Glycine max LOC100777703 (Glutaredoxin domain-containing protein) [C6TCR3]

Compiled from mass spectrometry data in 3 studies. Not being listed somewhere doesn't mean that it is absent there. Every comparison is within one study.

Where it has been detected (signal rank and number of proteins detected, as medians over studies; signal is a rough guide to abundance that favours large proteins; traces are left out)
seed [rank 750 of 3500 (1 study)]
alternative protein food [rank 1100 of 4300 (1 study)]
leaf [rank 2400 of 7200 (1 study)]